Escherichia coli ygiN, Probable quinol monooxygenase YgiN

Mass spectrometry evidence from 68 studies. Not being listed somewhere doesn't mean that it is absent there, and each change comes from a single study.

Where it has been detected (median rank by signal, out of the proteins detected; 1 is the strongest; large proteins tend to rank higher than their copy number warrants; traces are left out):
  cultured cells (Escherichia coli with Escherichia phage hildybeyeler) | no. 540 of 2400 (1 study)
  cultured cells (Escherichia coli with Escherichia virus T7) | no. 600 of 2700 (1 study)
  cultured cells | no. 500 of 1700 (61 studies, middle half 330 to 690)
  cultured cells (Escherichia coli with Piromyces finnis) | no. 550 of 1600 (1 study)
  cultured cells (Escherichia coli with Eggerthella lenta) | no. 590 of 1300 (1 study)
  biofilm | no. 820 of 2100 (2 studies, 650 to 990)
  SNU-C5 cells (Homo sapiens with Escherichia coli) | no. 5400 of 9100 (1 study)

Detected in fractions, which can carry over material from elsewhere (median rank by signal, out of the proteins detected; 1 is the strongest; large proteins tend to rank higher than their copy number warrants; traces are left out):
  cultured cells, soluble fraction | no. 180 of 2100 (1 study)
  cultured cells, insoluble fraction | no. 620 of 2100 (1 study)

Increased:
  PDMS 1:80 vs PDMS 1:5 surface [Escherichia coli K-12 cells adhered for 3 h to polydimethylsiloxane (PDMS) surfaces]: 1.5× (n=4)
  early stationary phase vs exponential phase [Escherichia coli K-12 DH5α cells grown in M9LB medium]: 1.8× (n=3)

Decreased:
  dnaKJ deletion vs wild type [Escherichia coli MG1655 cells grown in LB]: 1.8× (n=2)
  periplasmic hGH production (DsbA signal peptide) vs empty vector [Escherichia coli W3110 Δrha cells carrying a rhamnose-inducible expression vector, grown in LB]: quantified only in empty vector (n=3)
  periplasmic hGH production (Hbp signal peptide) vs empty vector [Escherichia coli W3110 Δrha cells carrying a rhamnose-inducible expression vector, grown in LB]: quantified only in empty vector (n=3)
  periplasmic hGH production (OmpA signal peptide) vs empty vector [Escherichia coli W3110 Δrha cells carrying a rhamnose-inducible expression vector, grown in LB]: quantified only in empty vector (n=3)
  periplasmic hGH production (PhoA signal peptide) vs empty vector [Escherichia coli W3110 Δrha cells carrying a rhamnose-inducible expression vector, grown in LB]: quantified only in empty vector (n=3)
  aerobic vs anaerobic growth, wild type [Escherichia coli K-12 MG1655 cells grown in MOPS glucose minimal medium]: 3.4× (n=3)
  hfq deletion vs wild type [Escherichia coli K-12 MG1655 cells grown in Gutnick minimal medium and nitrogen-starved for 24 h]: 1.4× (n=3)
  evolved K4Me2 vs K4e parental strain, during mevalonate production [engineered formatotrophic Escherichia coli K4 strains carrying the mevalonate pathway plasmid]: 1.6× (n=4)
  evolved K4Me2 vs K4e parental strain [engineered formatotrophic Escherichia coli K4 strains]: 1.5× (n=3)